Title: Trypanosoma cruzi Multifunctional methyltransferase subunit TRM112 (Tc00.1047053507521.30)

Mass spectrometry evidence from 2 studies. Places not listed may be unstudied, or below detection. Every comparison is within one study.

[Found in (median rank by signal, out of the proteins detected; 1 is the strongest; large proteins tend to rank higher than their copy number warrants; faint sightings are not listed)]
epimastigotes	no. 4900 of 7500 (1 study)

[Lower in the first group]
metacyclic trypomastigotes vs epimastigotes [Trypanosoma cruzi Sylvio X10 metacyclic trypomastigotes purified from culture vs Trypanosoma cruzi Sylvio X10 epimastigotes from axenic culture]: 3.3-fold (n=4)
amastigotes vs epimastigotes [Trypanosoma cruzi Sylvio X10 amastigotes purified from infected H9-C2 cardiomyocyte cultures vs Trypanosoma cruzi Sylvio X10 epimastigotes from axenic culture]: 4-fold (n=4)
cell-derived trypomastigotes vs epimastigotes [Trypanosoma cruzi Sylvio X10 cell culture-derived trypomastigotes from infected H9-C2 cardiomyocyte cultures vs Trypanosoma cruzi Sylvio X10 epimastigotes from axenic culture]: 2-fold (n=4)